## Il1rn (Interleukin-1 receptor antagonist protein), Mus musculus

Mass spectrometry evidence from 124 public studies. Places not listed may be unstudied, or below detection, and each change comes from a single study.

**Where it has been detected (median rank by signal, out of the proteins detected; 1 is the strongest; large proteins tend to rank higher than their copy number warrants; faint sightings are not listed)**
- bone marrow-derived dendritic cells	#570 of 3200 (1 study)
- alveolar macrophages	#780 of 4000 (1 study)
- RAW264.7 cells	#710 of 2800 (3 studies, 580 to 3300)
- N9 microglia	#1100 of 6300 (1 study)
- iKras PDAC cells	#1100 of 5100 (1 study)
- monocytic MDSCs	#660 of 1900 (1 study)
- gonadal white adipocytes	#1400 of 7600 (1 study)
- paw skin	#1400 of 6900 (2 studies, 1300 to 1400)
- calvarial osteoblasts	#1200 of 4800 (1 study)
- saliva	#890 of 2700 (1 study)
- RAW264.7 cells (Mus musculus with Streptococcus suis)	#930 of 2800 (1 study)
- small cell lung cancer cells	#1500 of 5700 (1 study)
- lung neutrophils	#1200 of 4000 (2 studies, 540 to 1900)
- renal proximal tubule cells	#940 of 2000 (1 study)
- spinal cord macrophages	#1900 of 8400 (1 study)
- kidney abscess (Mus musculus with Staphylococcus aureus)	#1000 of 2100 (1 study)
- large intestine	#1900 of 7300 (1 study)
- embryonic fibroblasts	#1800 of 6500 (8 studies, middle half 830 to 2400)
- distal colon	#1900 of 6000 (1 study)
- Hepa 1-6 cells	#2200 of 7800 (1 study)
- colon	#2300 of 7500 (5 studies, 840 to 3500)
- bone marrow neutrophils	#1800 of 4000 (3 studies, 780 to 2300)
- bone marrow-derived macrophages	#2300 of 6200 (7 studies, 1300 to 4100)
- skin	#1500 of 2600 (4 studies, 970 to 2400)
- reprogrammed hepatocytes	#1900 of 3800 (1 study)
- abscess interface (Mus musculus with Staphylococcus aureus)	#1500 of 2200 (1 study)
- forepaw	#1900 of 3500 (1 study)
- intestinal organoids	#2200 of 4600 (1 study)
- immortalized bone marrow-derived macrophages	#2400 of 4800 (2 studies, 2200 to 2500)
- blood myeloid cells	#2700 of 6000 (1 study)
- synovial fluid cells	#2000 of 3100 (1 study)
- colon epithelial cells	#3100 of 7300 (2 studies, 2700 to 3500)
- IMG microglial cells	#3300 of 7700 (2 studies, 2600 to 4000)
- C2C12 cells	#3300 of 7200 (1 study)
- Hoxb8-derived neutrophils	#2400 of 3900 (1 study)
- bone marrow	#3500 of 7600 (2 studies, 2800 to 4200)
- intestinal epithelial cells	#3500 of 7300 (1 study)
- pancreatic cancer organoids	#3000 of 5100 (1 study)
- intestinal crypts	#2700 of 4100 (1 study)
- liver-recruited macrophages	#3100 of 4600 (1 study)
- liver sinusoidal endothelial cells	#3800 of 6500 (1 study)
- visceral adipose tissue	#4500 of 8700 (1 study)
- proximal colon	#3800 of 5900 (1 study)
- liver	#4000 of 6500 (9 studies, middle half 2800 to 4800)
- cultured microglia	#4200 of 7000 (1 study)
- fibroblasts	#4500 of 7900 (1 study)
- cortical astrocytes	#4200 of 6500 (1 study)
- stomach	#4600 of 7700 (3 studies, 3900 to 5000)
- BV-2 cells	#4600 of 7100 (2 studies, 4000 to 5100)

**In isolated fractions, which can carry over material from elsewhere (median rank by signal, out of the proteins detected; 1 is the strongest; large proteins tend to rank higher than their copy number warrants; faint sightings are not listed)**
- bone marrow-derived macrophages, extracellular vesicles	#89 of 830 (1 study)
- dental epithelium, nucleus	#180 of 2000 (1 study)
- gonadal white adipocytes, culture medium	#330 of 6900 (1 study)
- 8661 pancreatic cancer cells, culture medium	#480 of 2600 (1 study)
- bone marrow neutrophils, neutrophil extracellular traps (Mus musculus with SFTS virus)	#830 of 4200 (1 study)
- pancreatic cancer cells, culture medium	#720 of 2800 (1 study)
- bone marrow neutrophils, neutrophil extracellular traps	#1100 of 4600 (1 study)

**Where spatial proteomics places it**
- cytosol	RAW264.7 cells

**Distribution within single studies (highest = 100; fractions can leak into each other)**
- large intestine 100, bone marrow 66, stomach 51, lung 31
- paw skin 100

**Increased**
- splenic CD23+ B cells from mice, purified and stimulated in vitro | TLR9 ligand added vs none, in wild-type B cells stimulated with anti-IgM and anti-CD40 | 13× (n=4)
- splenic CD23+ B cells from mice, purified and stimulated in vitro | TLR9 ligand added vs none, in Rock1 knockout B cells stimulated with anti-IgM and anti-CD40 | 12× (n=4)
- membrane fraction of bone marrow cells from INR leukemic mice cultured ex vivo | methyl beta-cyclodextrin (24 h) vs vehicle | 4.6× (n=3)
- cytoplasmic fraction of bone marrow cells from INR leukemic mice co-cultured with bone marrow endothelial cells | Compound 27 Elovl1 inhibitor (5 days) vs vehicle | 6× (n=3)
- bone marrow-derived macrophages from mice | LPS (6 h) vs untreated, wild type | 27× (n=3)
- bone marrow-derived macrophages from mice | LPS (24 h) vs untreated, wild type | 59× (n=3)
- bone marrow-derived macrophages from mice | LPS (48 h) vs untreated, wild type | 51× (n=3)
- bone marrow-derived macrophages of C57BL/6 mice differentiated in culture with CSF1 | LPS vs untreated | quantified only in LPS (n=3)
- conditioned medium (secretome) of cultured wild-type mouse bone marrow-derived macrophages | M1 polarisation vs M0, wild-type macrophages | 25× (n=4)
- bone marrow-derived macrophages differentiated in vitro with M-CSF from C57BL/6J mice | LPS (10 ng/ml, 24 h) vs untreated | 8.2× (n=4)
- neutrophil extracellular traps released by mouse bone marrow neutrophils | LPS vs unstimulated | 1.7× (n=3)
- bronchoalveolar lavage fluid of mice | LPS (48 h) vs unchallenged, wild type mice | 15×
- bronchoalveolar lavage fluid of mice | LPS (48 h) vs unchallenged, mannose receptor knockout mice | 48×
- C2C12 mouse myoblast cells | Zbed6 knockout vs wild type | 2.2×
- cultured mouse cells with wild-type ZNG1 | Beng50 vs untreated, wild-type cells | 1.9× (n=4)
- duodenum of adult MCPT5Cre x ST2f/f mast cell ST2 conditional knockout mice | Hpb infection (day 14) vs naive, in mast cell ST2 cKO mice | 8.1× (n=4)
- epididymal visceral white adipose tissue of mice | 8 weeks high-fat diet vs 8 weeks regular chow | quantified only in HFD 8 wk (n=5)
- epididymal visceral white adipose tissue of mice | 4 weeks high-fat diet then 4 weeks chow vs 8 weeks regular chow | quantified only in HFD then chow (n=5)
- forepaws of mice | RDEB vs wild type, 3-4 weeks old | 2.9× (n=3)
- mouse Hepa1-6 hepatoma cells | 6-AN/Cys@ZIF-8 (24 h) vs untreated | 1.9× (n=4)
- Hoxb8-derived mouse macrophages | Borcs7 knockout vs vector control | 1.6× (n=8)
- neutrophils differentiated from mouse Hoxb8 cells for 4 days vs mouse Hoxb8 cell-derived progenitors, before differentiation | day 4 neutrophils vs day 0 progenitors, control cells | quantified only in d4 control (n=3)
- immortalized adult-derived mouse microglial (IMG) cells | LPS (24 h) vs untreated, in wild type cells | 6.4× (n=3)
- immortalized adult-derived mouse microglial (IMG) cells | LPS (24 h) vs untreated, in Kdm5b knockout cells | 7.5× (n=3)
- immortalised bone marrow-derived macrophages (iBMDM) from mice, control sgRNA | LPS (12 h) vs untreated | 1.6× (n=4)
- immortalized bone-marrow-derived macrophages from mice | Pam3CSK4 (100 ng/mL, 6 h) vs untreated | 5.6× (n=3)
- immortalized bone-marrow-derived macrophages from mice | extracellular Kdo2-lipid A (1 ng/mL, 24 h) vs untreated | 4.5× (n=3)
- immortalized bone-marrow-derived macrophages from mice | Pam3CSK4 priming then transfected Kdo2-lipid A vs untreated | 5.4× (n=3)
- immortalized bone-marrow-derived macrophages from mice | Pam3CSK4 priming then transfected lipid IVa vs untreated | 2.3× (n=3)
- immortalized mouse macrophages (wild type) | LPS (24 h) vs untreated | quantified only in WT LPS 24 h (n=3)
- immortalized mouse macrophages with CRISPR MARCKS knockout | LPS (24 h) vs untreated, in MARCKS knockout cells | quantified only in KO LPS 24 h (n=3)
- intestinal crypts from 100-day-old Apc+/Min mice | Stard7 intestinal epithelial knockout vs Stard7 floxed control, in Apc+/Min mice | 3× (n=5)
- mouse small intestinal organoids grown in culture | hymeglusin vs untreated control | 3× (n=3)
- J774.2 mouse macrophage cells | Mycobacterium tuberculosis infection (MOI 5, 24 h) vs uninfected | 8.7× (n=3)
- cultured mouse keratinocytes co-cultured with dermal fibroblasts | Foxn1 overexpression vs GFP control, both in normoxia | 2.2×
- cultured mouse keratinocytes co-cultured with dermal fibroblasts | Foxn1 overexpression vs GFP control, both in hypoxia | 1.8×
- mouse kidney medullary (KM) cells | ethanol vs untreated, in wild-type cells | quantified only in WT EtOH (n=3)
- mouse kidney medullary (KM) cells | ethanol vs untreated, in Bbs4 knockout cells | 2.4× (n=3)
- leukemia stem cell-enriched GFP+Kit+ bone marrow cells from mice transplanted with LSK cells transduced with an oncogene | AML1-ETO-driven vs MLL-AF9-driven leukemia | 3.7× (n=4)
- liver of male C57BL/6 mice | CCl4 vs olive oil control | 3.5× (n=3)
- livers of adult female mice after 24 h fasting | hepatocyte Tsc1 knockout with RagA GTP vs wild type | 3.4× (n=4)
- liver of mice | advanced NASH (fibrotic) vs normal | quantified only in NASH liver (n=8)
- liver of mice | liver-specific Lonp1 knockout vs wild type | 2.4× (n=3)
- cytoplasmic fraction of livers from 3-month-old C57BL/6 mice | hepatocyte-specific Atg7 knockout vs control | 38×
- cytoplasmic fraction of livers from 3-month-old C57BL/6 mice | hepatocyte Atg7 knockout with p62 S351A vs control | 37×
- liver of adult male mice | fast food-mimicking diet vs low-fat diet, both at 22 °C for 24 weeks | 3.3× (n=6)
- liver of mice | high-fat diet vs normal chow diet | 4.7× (n=8)
- mouse macrophages in culture | Neisseria OMVs (50 µg/mL, 24 h) vs PBS | 130× (n=3)
- macrophages differentiated in culture from mouse Hoxb8 progenitors with M-CSF | LPS (100 ng/ml, 24 h) vs untrained | 5.2× (n=4)
- macrophages differentiated in culture from mouse Hoxb8 progenitors with M-CSF | poly(I:C) (10 µg/ml, 24 h) vs untrained | 3.9× (n=4)
- purified monocytic myeloid-derived suppressor cells differentiated ex vivo from bone marrow of C57BL/6 mice vs ex vivo differentiated bone marrow-derived myeloid cells of C57BL/6 mice cultured in B16F0-MCSF conditioned medium | monocytic MDSC vs TAM | 29× (n=3)
- MutuDC dendritic cell line from mouse | CpG vs mock | quantified only in CpG (n=3)
- pancreas of mice | cerulein-induced acute pancreatitis vs sham | quantified only in AP (n=6)
- primary hepatocytes isolated from liver of adult male C57BL/6NTac mice and 2D-cultured vs liver of adult male C57BL/6NTac mice | 24 h 2D culture of primary hepatocytes vs whole liver | quantified only in Cultured 24 h (n=8)
- proximal colon of mice | treated vs untreated | 2.6× (n=8)
- serum-free conditioned medium of mouse RAW264.7 macrophage cells | DMXAA (4 h) vs DMSO | 2.7× (n=3)
- mouse RAW264.7 macrophage cell line | IFN-γ and LPS (24 h) vs untreated | 590× (n=3, technical repeats)
- mouse RAW 264.7 macrophage cells | LPS (24 h) vs untreated | 3.4× (n=3)
- serum-free culture medium (secretome) of mouse RAW 264.7 macrophage cells | LPS (24 h) vs untreated | 2300× (n=3)
- right ventricle of mice | Pkp2 conditional knockout vs control | 1.6× (n=5)
- back skin of adult mice | imiquimod with vehicle gel vs vehicle gel only | 2.9× (n=6)
- tears of adult female mice | corneal abrasion (18 h) vs basal, in Pax6+/+ mice | 2× (n=5)
- tears of adult male mice | corneal abrasion (18 h) vs basal, in Pax6+/- mutant mice | 2.1× (n=5)
- tears of adult female mice | Pax6+/- mutant vs Pax6+/+ control, basal tears | 3.3× (n=5)

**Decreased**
- secreted proteins in concentrated culture supernatant of mouse 9091 pancreatic cancer cells | trametinib plus nintedanib (3 days) vs untreated | 1.8× (n=3)
- bone marrow-derived macrophages of C57BL/6 mice differentiated in culture with CSF1 | dexamethasone with LPS vs LPS alone | 4.9× (n=3)
- bone marrow-derived macrophages of C57BL/6 mice differentiated in culture with CSF1 | CpdA with LPS vs LPS alone | 2.6× (n=3)
- bone marrow-derived macrophages differentiated in vitro with M-CSF from C57BL/6J mice | LPS plus dexamethasone vs LPS alone (24 h) | 5.7× (n=4)
- flow-sorted bone marrow neutrophils of adult mice | Candida albicans infection (5 days) vs PBS injection | 4.9× (n=3)
- EpCAM+ colonic epithelial cells sorted from distal colon of C57BL/6 mice | wild-type C. rodentium-attached cells (6 dpi) vs uninfected | 4.8× (n=3)
- EpCAM+ colonic epithelial cells sorted from distal colon of C57BL/6 mice | CRM12 C. rodentium-attached cells (6 dpi) vs uninfected | 4.3× (n=3)
- EpCAM+ colonic epithelial cells sorted from distal colon of C57BL/6 mice | C. rodentium-attached vs non-attached cells, CRM12 infection at 6 dpi | 1.8× (n=3)
- cultured dorsal root ganglion explants of adult wild-type mice | oxaliplatin (50 uM, 48 h) vs vehicle | quantified only in Vehicle (n=4)
- cultured dorsal root ganglion explants of adult wild-type mice | oxaliplatin (25 uM, 48 h) vs vehicle | quantified only in Vehicle (n=4)
- mouse embryonic fibroblasts and early iPSC colonies during reprogramming with Yamanaka factors | CYLD-deficient vs wild-type, day 3 of reprogramming | quantified only in WT day 3 (n=3)
- mouse embryonic fibroblasts and early iPSC colonies during reprogramming with Yamanaka factors | CYLD-deficient vs wild-type, day 4 of reprogramming | quantified only in WT day 4 (n=3)
- immortalized bone-marrow-derived macrophages from mice | extracellular lipid IVa vs extracellular Kdo2-lipid A (1 ng/mL, 24 h) | 4.1× (n=3)
- intestinal epithelial cells isolated from the colon of mice | wild-type Citrobacter rodentium infection vs uninfected | 3× (n=2)
- mini-gut organoids grown from mouse Lgr5+ intestinal stem cells in Matrigel | differentiated enterocyte-like state (Wnt inhibition with IWP-2) vs crypt-like state (Wnt stimulation with CHIR99021) | 1.7× (n=3)
- mini-gut organoids grown in Matrigel from mouse Lgr5+ intestinal stem cells | differentiated (Wnt inhibition, IWP-2) vs crypt-like (Wnt stimulation, CHIR99021) | 1.7× (n=3)
- kidney of mice with hepatocyte-specific Uox deletion and control mice | liver-specific Uox knockout vs control | 1.9× (n=6)
- liver of male C57BL/6 mice | NPLC0393 vs no NPLC0393, both with CCl4 | 2.3× (n=3)
- liver of C57BL/6J mice | 4 weeks vs 1 week of age | 10× (n=10)
- back skin of adult mice | zileuton vs vehicle gel, both with imiquimod | 1.7× (n=6)
- back skin of adult mice | cligosiban vs vehicle gel, both with imiquimod | 1.8× (n=6)
- back skin of adult mice | anti-IL-17RA antibody vs vehicle gel, both with imiquimod | 1.5× (n=6)

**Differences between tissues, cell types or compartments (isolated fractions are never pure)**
- Mus musculus | distal vs proximal colon epithelium | 5.6× higher (n=4)
- Mus musculus | abscess vs cortex, 4 days post infection | quantified only in Abscess 4 dpi (n=3)